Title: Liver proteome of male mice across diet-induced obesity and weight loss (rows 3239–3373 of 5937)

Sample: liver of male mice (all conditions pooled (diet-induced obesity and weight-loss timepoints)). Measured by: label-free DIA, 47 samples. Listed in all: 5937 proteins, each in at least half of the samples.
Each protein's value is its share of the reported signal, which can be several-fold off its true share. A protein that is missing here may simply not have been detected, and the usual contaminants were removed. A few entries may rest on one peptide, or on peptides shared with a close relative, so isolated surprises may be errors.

{"Gene": "Nup50", "Protein id": "Q9JIH2", "Name": "Nuclear pore complex protein Nup50", "Share (ppm)": 17, "Found in": "47/47"}
{"Gene": "Zc3hav1", "Protein id": "Q3UPF5", "Name": "Zinc finger CCCH-type antiviral protein 1", "Share (ppm)": 17, "Found in": "47/47"}
{"Gene": "Kank2", "Protein id": "Q8BX02", "Name": "KN motif and ankyrin repeat domain-containing protein 2", "Share (ppm)": 17, "Found in": "47/47"}
{"Gene": "Arih2", "Protein id": "Q9Z1K6", "Name": "E3 ubiquitin-protein ligase ARIH2", "Share (ppm)": 17, "Found in": "47/47"}
{"Gene": "Lztfl1", "Protein id": "Q9JHQ5", "Name": "Leucine zipper transcription factor-like protein 1", "Share (ppm)": 17, "Found in": "47/47"}
{"Gene": "Tysnd1", "Protein id": "Q9DBA6", "Name": "Peroxisomal leader peptide-processing protease", "Share (ppm)": 16, "Found in": "47/47"}
{"Gene": "Stam", "Protein id": "P70297", "Name": "Signal transducing adapter molecule 1", "Share (ppm)": 16, "Found in": "47/47"}
{"Gene": "Q9D7E4", "Protein id": "Q9D7E4", "Name": "UPF0449 protein C19orf25 homolog", "Share (ppm)": 16, "Found in": "47/47"}
{"Gene": "Efl1", "Protein id": "Q8C0D5", "Name": "Elongation factor-like GTPase 1", "Share (ppm)": 16, "Found in": "47/47"}
{"Gene": "Alas1", "Protein id": "Q8VC19", "Name": "5-aminolevulinate synthase, non-specific, mitochondrial", "Share (ppm)": 16, "Found in": "47/47"}
{"Gene": "Dsc2", "Protein id": "P55292", "Name": "Desmocollin-2", "Share (ppm)": 16, "Found in": "47/47"}
{"Gene": "Slco2a1", "Protein id": "Q9EPT5", "Name": "Solute carrier organic anion transporter family member 2A1", "Share (ppm)": 16, "Found in": "47/47"}
{"Gene": "Prkci", "Protein id": "Q62074", "Name": "Protein kinase C iota type", "Share (ppm)": 16, "Found in": "47/47"}
{"Gene": "Lzic", "Protein id": "Q8K3C3", "Name": "Protein LZIC", "Share (ppm)": 16, "Found in": "47/47"}
{"Gene": "Pex7", "Protein id": "P97865", "Name": "Peroxisomal targeting signal 2 receptor", "Share (ppm)": 16, "Found in": "47/47"}
{"Gene": "Med25", "Protein id": "Q8VCB2", "Name": "Mediator of RNA polymerase II transcription subunit 25", "Share (ppm)": 16, "Found in": "46/47"}
{"Gene": "Siglec1", "Protein id": "Q62230", "Name": "Sialoadhesin", "Share (ppm)": 16, "Found in": "47/47"}
{"Gene": "Zbp1", "Protein id": "Q9QY24", "Name": "Z-DNA-binding protein 1", "Share (ppm)": 16, "Found in": "47/47"}
{"Gene": "Ndufaf1", "Protein id": "Q9CWX2", "Name": "Complex I intermediate-associated protein 30, mitochondrial", "Share (ppm)": 16, "Found in": "47/47"}
{"Gene": "Aasdhppt", "Protein id": "Q9CQF6", "Name": "L-aminoadipate-semialdehyde dehydrogenase-phosphopantetheinyl transferase", "Share (ppm)": 16, "Found in": "47/47"}
{"Gene": "Aip", "Protein id": "O08915", "Name": "AH receptor-interacting protein", "Share (ppm)": 16, "Found in": "47/47"}
{"Gene": "Ahsa2", "Protein id": "Q8N9S3", "Name": "Activator of 90 kDa heat shock protein ATPase homolog 2", "Share (ppm)": 16, "Found in": "47/47"}
{"Gene": "Emc8", "Protein id": "O70378", "Name": "ER membrane protein complex subunit 8", "Share (ppm)": 16, "Found in": "47/47"}
{"Gene": "Nadk", "Protein id": "P58058", "Name": "NAD kinase", "Share (ppm)": 16, "Found in": "47/47"}
{"Gene": "Cbl", "Protein id": "P22682", "Name": "E3 ubiquitin-protein ligase CBL", "Share (ppm)": 16, "Found in": "46/47"}
{"Gene": "Ogt", "Protein id": "Q8CGY8", "Name": "UDP-N-acetylglucosamine--peptide N-acetylglucosaminyltransferase 110 kDa subunit", "Share (ppm)": 16, "Found in": "47/47"}
{"Gene": "Cdk6", "Protein id": "Q64261", "Name": "Cyclin-dependent kinase 6", "Share (ppm)": 16, "Found in": "47/47"}
{"Gene": "Snx27", "Protein id": "Q3UHD6", "Name": "Sorting nexin-27", "Share (ppm)": 16, "Found in": "47/47"}
{"Gene": "Fn3k", "Protein id": "Q9ER35", "Name": "Fructosamine-3-kinase", "Share (ppm)": 16, "Found in": "47/47"}
{"Gene": "Pxn", "Protein id": "Q8VI36", "Name": "Paxillin", "Share (ppm)": 16, "Found in": "47/47"}
{"Gene": "Shank2", "Protein id": "Q80Z38", "Name": "SH3 and multiple ankyrin repeat domains protein 2", "Share (ppm)": 16, "Found in": "47/47"}
{"Gene": "F13a1", "Protein id": "Q8BH61", "Name": "Coagulation factor XIII A chain", "Share (ppm)": 16, "Found in": "47/47"}
{"Gene": "Olfm4", "Protein id": "Q3UZZ4", "Name": "Olfactomedin-4", "Share (ppm)": 16, "Found in": "46/47"}
{"Gene": "F5", "Protein id": "O88783", "Name": "Coagulation factor V", "Share (ppm)": 16, "Found in": "47/47"}
{"Gene": "Dnah2", "Protein id": "P0C6F1", "Name": "Dynein axonemal heavy chain 2", "Share (ppm)": 16, "Found in": "46/47"}
{"Gene": "Nid1", "Protein id": "P10493", "Name": "Nidogen-1", "Share (ppm)": 16, "Found in": "47/47"}
{"Gene": "Ciapin1", "Protein id": "Q8WTY4", "Name": "Anamorsin", "Share (ppm)": 16, "Found in": "47/47"}
{"Gene": "Trappc4", "Protein id": "Q9ES56", "Name": "Trafficking protein particle complex subunit 4", "Share (ppm)": 16, "Found in": "47/47"}
{"Gene": "H2-Q8", "Protein id": "P14430", "Name": "H-2 class I histocompatibility antigen, Q8 alpha chain", "Share (ppm)": 16, "Found in": "44/47"}
{"Gene": "Nek7", "Protein id": "Q9ES74", "Name": "Serine/threonine-protein kinase Nek7", "Share (ppm)": 16, "Found in": "47/47"}
{"Gene": "Kif21a", "Protein id": "Q9QXL2", "Name": "Kinesin-like protein KIF21A", "Share (ppm)": 16, "Found in": "47/47"}
{"Gene": "Pgap1", "Protein id": "Q3UUQ7", "Name": "GPI inositol-deacylase", "Share (ppm)": 16, "Found in": "47/47"}
{"Gene": "Commd4", "Protein id": "Q9CQ02", "Name": "COMM domain-containing protein 4", "Share (ppm)": 16, "Found in": "47/47"}
{"Gene": "Washc2", "Protein id": "Q6PGL7", "Name": "WASH complex subunit 2", "Share (ppm)": 16, "Found in": "47/47"}
{"Gene": "Exosc8", "Protein id": "Q9D753", "Name": "Exosome complex component RRP43", "Share (ppm)": 16, "Found in": "47/47"}
{"Gene": "Nudcd1", "Protein id": "Q6PIP5", "Name": "NudC domain-containing protein 1", "Share (ppm)": 16, "Found in": "47/47"}
{"Gene": "Sptb", "Protein id": "P15508", "Name": "Spectrin beta chain, erythrocytic", "Share (ppm)": 16, "Found in": "47/47"}
{"Gene": "Pllp", "Protein id": "Q9DCU2", "Name": "Plasmolipin", "Share (ppm)": 16, "Found in": "47/47"}
{"Gene": "Mrps18a", "Protein id": "Q99N85", "Name": "Large ribosomal subunit protein mL66", "Share (ppm)": 16, "Found in": "47/47"}
{"Gene": "Litaf", "Protein id": "Q9JLJ0", "Name": "Lipopolysaccharide-induced tumor necrosis factor-alpha factor homolog", "Share (ppm)": 16, "Found in": "46/47"}
{"Gene": "Cavin1", "Protein id": "O54724", "Name": "Caveolae-associated protein 1", "Share (ppm)": 16, "Found in": "47/47"}
{"Gene": "Rabgap1l", "Protein id": "A6H6A9", "Name": "Rab GTPase-activating protein 1-like", "Share (ppm)": 16, "Found in": "47/47"}
{"Gene": "Cst3", "Protein id": "P21460", "Name": "Cystatin-C", "Share (ppm)": 16, "Found in": "47/47"}
{"Gene": "Cpsf1", "Protein id": "Q9EPU4", "Name": "Cleavage and polyadenylation specificity factor subunit 1", "Share (ppm)": 16, "Found in": "47/47"}
{"Gene": "Nanp", "Protein id": "Q9CPT3", "Name": "N-acylneuraminate-9-phosphatase", "Share (ppm)": 16, "Found in": "47/47"}
{"Gene": "Tsc22d1", "Protein id": "P62500", "Name": "TSC22 domain family protein 1", "Share (ppm)": 16, "Found in": "43/47"}
{"Gene": "Creld1", "Protein id": "Q91XD7", "Name": "Protein disulfide isomerase Creld1", "Share (ppm)": 16, "Found in": "47/47"}
{"Gene": "Arhgap17", "Protein id": "Q3UIA2", "Name": "Rho GTPase-activating protein 17", "Share (ppm)": 16, "Found in": "47/47"}
{"Gene": "Lamc1", "Protein id": "P02468", "Name": "Laminin subunit gamma-1", "Share (ppm)": 16, "Found in": "47/47"}
{"Gene": "Plrg1", "Protein id": "Q922V4", "Name": "Pleiotropic regulator 1", "Share (ppm)": 16, "Found in": "47/47"}
{"Gene": "Hdac1", "Protein id": "O09106", "Name": "Histone deacetylase 1", "Share (ppm)": 16, "Found in": "47/47"}
{"Gene": "Man1a2", "Protein id": "P39098", "Name": "Mannosyl-oligosaccharide 1,2-alpha-mannosidase IB", "Share (ppm)": 16, "Found in": "45/47"}
{"Gene": "Slc25a40", "Protein id": "Q8BGP6", "Name": "Mitochondrial glutathione transporter SLC25A40", "Share (ppm)": 16, "Found in": "43/47"}
{"Gene": "Rras2", "Protein id": "P62071", "Name": "Ras-related protein R-Ras2", "Share (ppm)": 16, "Found in": "47/47"}
{"Gene": "Ggact", "Protein id": "Q923B0", "Name": "Gamma-glutamylaminecyclotransferase", "Share (ppm)": 16, "Found in": "47/47"}
{"Gene": "Hax1", "Protein id": "O35387", "Name": "HCLS1-associated protein X-1", "Share (ppm)": 16, "Found in": "47/47"}
{"Gene": "Enpp3", "Protein id": "Q6DYE8", "Name": "Ectonucleotide pyrophosphatase/phosphodiesterase family member 3", "Share (ppm)": 16, "Found in": "47/47"}
{"Gene": "Svil", "Protein id": "Q8K4L3", "Name": "Supervillin", "Share (ppm)": 16, "Found in": "47/47"}
{"Gene": "Selenos", "Protein id": "Q9BCZ4", "Name": "Selenoprotein S", "Share (ppm)": 16, "Found in": "47/47"}
{"Gene": "Sco1", "Protein id": "Q5SUC9", "Name": "Protein SCO1 homolog, mitochondrial", "Share (ppm)": 16, "Found in": "47/47"}
{"Gene": "Scamp3", "Protein id": "O35609", "Name": "Secretory carrier-associated membrane protein 3", "Share (ppm)": 16, "Found in": "47/47"}
{"Gene": "Sdsl", "Protein id": "Q8R238", "Name": "Serine dehydratase-like", "Share (ppm)": 16, "Found in": "47/47"}
{"Gene": "Gid8", "Protein id": "Q9D7M1", "Name": "Glucose-induced degradation protein 8 homolog", "Share (ppm)": 16, "Found in": "47/47"}
{"Gene": "Ccdc134", "Protein id": "Q8C7V8", "Name": "Coiled-coil domain-containing protein 134", "Share (ppm)": 16, "Found in": "45/47"}
{"Gene": "Ptpn13", "Protein id": "Q64512", "Name": "Tyrosine-protein phosphatase non-receptor type 13", "Share (ppm)": 16, "Found in": "45/47"}
{"Gene": "Tacc1", "Protein id": "Q6Y685", "Name": "Transforming acidic coiled-coil-containing protein 1", "Share (ppm)": 16, "Found in": "42/47"}
{"Gene": "Tor2a", "Protein id": "Q8R1J9", "Name": "Torsin-2A", "Share (ppm)": 16, "Found in": "47/47"}
{"Gene": "Jpt2", "Protein id": "Q6PGH2", "Name": "Jupiter microtubule associated homolog 2", "Share (ppm)": 16, "Found in": "47/47"}
{"Gene": "Iscu", "Protein id": "Q9D7P6", "Name": "Iron-sulfur cluster assembly enzyme ISCU", "Share (ppm)": 16, "Found in": "47/47"}
{"Gene": "Mapk14", "Protein id": "P47811", "Name": "Mitogen-activated protein kinase 14", "Share (ppm)": 16, "Found in": "47/47"}
{"Gene": "Gosr1", "Protein id": "O88630", "Name": "Golgi SNAP receptor complex member 1", "Share (ppm)": 16, "Found in": "47/47"}
{"Gene": "Vcpip1", "Protein id": "Q8CDG3", "Name": "Deubiquitinating protein VCPIP1", "Share (ppm)": 16, "Found in": "47/47"}
{"Gene": "Arfgap1", "Protein id": "Q9EPJ9", "Name": "ADP-ribosylation factor GTPase-activating protein 1", "Share (ppm)": 16, "Found in": "47/47"}
{"Gene": "Ngp", "Protein id": "O08692", "Name": "Neutrophilic granule protein", "Share (ppm)": 16, "Found in": "47/47"}
{"Gene": "Ormdl3", "Protein id": "Q9CPZ6", "Name": "ORM1-like protein 3", "Share (ppm)": 16, "Found in": "47/47"}
{"Gene": "Slc7a2", "Protein id": "P18581", "Name": "Cationic amino acid transporter 2", "Share (ppm)": 16, "Found in": "47/47"}
{"Gene": "Ggh", "Protein id": "Q9Z0L8", "Name": "Gamma-glutamyl hydrolase", "Share (ppm)": 16, "Found in": "47/47"}
{"Gene": "Aurkaip1", "Protein id": "Q9DCJ7", "Name": "Small ribosomal subunit protein mS38", "Share (ppm)": 16, "Found in": "47/47"}
{"Gene": "Fkbp15", "Protein id": "Q6P9Q6", "Name": "FK506-binding protein 15", "Share (ppm)": 16, "Found in": "47/47"}
{"Gene": "Fbln1", "Protein id": "Q08879", "Name": "Fibulin-1", "Share (ppm)": 16, "Found in": "47/47"}
{"Gene": "Stau2", "Protein id": "Q8CJ67", "Name": "Double-stranded RNA-binding protein Staufen homolog 2", "Share (ppm)": 16, "Found in": "29/47"}
{"Gene": "Nubp2", "Protein id": "Q9R061", "Name": "Cytosolic Fe-S cluster assembly factor NUBP2", "Share (ppm)": 15, "Found in": "47/47"}
{"Gene": "Smad1", "Protein id": "P70340", "Name": "Mothers against decapentaplegic homolog 1", "Share (ppm)": 15, "Found in": "47/47"}
{"Gene": "Sigirr", "Protein id": "Q9JLZ8", "Name": "Single Ig IL-1-related receptor", "Share (ppm)": 15, "Found in": "47/47"}
{"Gene": "Prpf3", "Protein id": "Q922U1", "Name": "U4/U6 small nuclear ribonucleoprotein Prp3", "Share (ppm)": 15, "Found in": "47/47"}
{"Gene": "Tbc1d17", "Protein id": "Q8BYH7", "Name": "TBC1 domain family member 17", "Share (ppm)": 15, "Found in": "47/47"}
{"Gene": "Epdr1", "Protein id": "Q99M71", "Name": "Mammalian ependymin-related protein 1", "Share (ppm)": 15, "Found in": "47/47"}
{"Gene": "Dgat1", "Protein id": "Q9Z2A7", "Name": "Diacylglycerol O-acyltransferase 1", "Share (ppm)": 15, "Found in": "47/47"}
{"Gene": "Mgat1", "Protein id": "P27808", "Name": "Alpha-1,3-mannosyl-glycoprotein 2-beta-N-acetylglucosaminyltransferase", "Share (ppm)": 15, "Found in": "47/47"}
{"Gene": "Ddx3y", "Protein id": "Q62095", "Name": "ATP-dependent RNA helicase DDX3Y", "Share (ppm)": 15, "Found in": "47/47"}
{"Gene": "Ptpra", "Protein id": "P18052", "Name": "Receptor-type tyrosine-protein phosphatase alpha", "Share (ppm)": 15, "Found in": "47/47"}
{"Gene": "Nrn1", "Protein id": "Q8CFV4", "Name": "Neuritin", "Share (ppm)": 15, "Found in": "45/47"}
{"Gene": "Chmp1b2", "Protein id": "Q9CQD4", "Name": "Charged multivesicular body protein 1B2", "Share (ppm)": 15, "Found in": "43/47"}
{"Gene": "Ppil2", "Protein id": "Q9D787", "Name": "RING-type E3 ubiquitin-protein ligase PPIL2", "Share (ppm)": 15, "Found in": "47/47"}
{"Gene": "Fhod1", "Protein id": "Q6P9Q4", "Name": "FH1/FH2 domain-containing protein 1", "Share (ppm)": 15, "Found in": "47/47"}
{"Gene": "Dnajc1", "Protein id": "Q61712", "Name": "DnaJ homolog subfamily C member 1", "Share (ppm)": 15, "Found in": "47/47"}
{"Gene": "Flnc", "Protein id": "Q8VHX6", "Name": "Filamin-C", "Share (ppm)": 15, "Found in": "45/47"}
{"Gene": "Mtm1", "Protein id": "Q9Z2C5", "Name": "Myotubularin", "Share (ppm)": 15, "Found in": "47/47"}
{"Gene": "Ciao1", "Protein id": "Q99KN2", "Name": "Probable cytosolic iron-sulfur protein assembly protein CIAO1", "Share (ppm)": 15, "Found in": "47/47"}
{"Gene": "Arhgef12", "Protein id": "Q8R4H2", "Name": "Rho guanine nucleotide exchange factor 12", "Share (ppm)": 15, "Found in": "47/47"}
{"Gene": "Swap70", "Protein id": "Q6A028", "Name": "Switch-associated protein 70", "Share (ppm)": 15, "Found in": "47/47"}
{"Gene": "Mtss1", "Protein id": "Q8R1S4", "Name": "Protein MTSS 1", "Share (ppm)": 15, "Found in": "47/47"}
{"Gene": "Sod3", "Protein id": "O09164", "Name": "Extracellular superoxide dismutase [Cu-Zn]", "Share (ppm)": 15, "Found in": "47/47"}
{"Gene": "Polr2i", "Protein id": "P60898", "Name": "DNA-directed RNA polymerase II subunit RPB9", "Share (ppm)": 15, "Found in": "47/47"}
{"Gene": "Itih3", "Protein id": "Q61704", "Name": "Inter-alpha-trypsin inhibitor heavy chain H3", "Share (ppm)": 15, "Found in": "47/47"}
{"Gene": "Mon2", "Protein id": "Q80TL7", "Name": "Protein MON2 homolog", "Share (ppm)": 15, "Found in": "47/47"}
{"Gene": "Tm6sf2", "Protein id": "Q8R1J1", "Name": "Transmembrane 6 superfamily member 2", "Share (ppm)": 15, "Found in": "47/47"}
{"Gene": "Celf2", "Protein id": "Q9Z0H4", "Name": "CUGBP Elav-like family member 2", "Share (ppm)": 15, "Found in": "45/47"}
{"Gene": "Stx4", "Protein id": "P70452", "Name": "Syntaxin-4", "Share (ppm)": 15, "Found in": "47/47"}
{"Gene": "Brox", "Protein id": "Q8K2Q7", "Name": "BRO1 domain-containing protein BROX", "Share (ppm)": 15, "Found in": "47/47"}
{"Gene": "Tut7", "Protein id": "Q5BLK4", "Name": "Terminal uridylyltransferase 7", "Share (ppm)": 15, "Found in": "47/47"}
{"Gene": "Snw1", "Protein id": "Q9CSN1", "Name": "SNW domain-containing protein 1", "Share (ppm)": 15, "Found in": "47/47"}
{"Gene": "Stk3", "Protein id": "Q9JI10", "Name": "Serine/threonine-protein kinase 3", "Share (ppm)": 15, "Found in": "47/47"}
{"Gene": "Ube2g2", "Protein id": "P60605", "Name": "Ubiquitin-conjugating enzyme E2 G2", "Share (ppm)": 15, "Found in": "47/47"}
{"Gene": "Prkd3", "Protein id": "Q8K1Y2", "Name": "Serine/threonine-protein kinase D3", "Share (ppm)": 15, "Found in": "47/47"}
{"Gene": "Slco2b1", "Protein id": "Q8BXB6", "Name": "Solute carrier organic anion transporter family member 2B1", "Share (ppm)": 15, "Found in": "47/47"}
{"Gene": "Macf1", "Protein id": "Q9QXZ0", "Name": "Microtubule-actin cross-linking factor 1, isoforms 1/2/3/4", "Share (ppm)": 15, "Found in": "47/47"}
{"Gene": "Cpn2", "Protein id": "Q9DBB9", "Name": "Carboxypeptidase N subunit 2", "Share (ppm)": 15, "Found in": "47/47"}
{"Gene": "Ptprf", "Protein id": "A2A8L5", "Name": "Receptor-type tyrosine-protein phosphatase F", "Share (ppm)": 15, "Found in": "47/47"}
{"Gene": "Sdc1", "Protein id": "P18828", "Name": "Syndecan-1", "Share (ppm)": 15, "Found in": "47/47"}
{"Gene": "Mrps16", "Protein id": "Q9CPX7", "Name": "Small ribosomal subunit protein bS16m", "Share (ppm)": 15, "Found in": "47/47"}
{"Gene": "Map2k3", "Protein id": "O09110", "Name": "Dual specificity mitogen-activated protein kinase kinase 3", "Share (ppm)": 15, "Found in": "47/47"}
{"Gene": "Csrp2", "Protein id": "P97314", "Name": "Cysteine and glycine-rich protein 2", "Share (ppm)": 15, "Found in": "47/47"}
{"Gene": "Atp6ap1", "Protein id": "Q9R1Q9", "Name": "V-type proton ATPase subunit S1", "Share (ppm)": 15, "Found in": "47/47"}
{"Gene": "Hnrnpll", "Protein id": "Q921F4", "Name": "Heterogeneous nuclear ribonucleoprotein L-like", "Share (ppm)": 15, "Found in": "47/47"}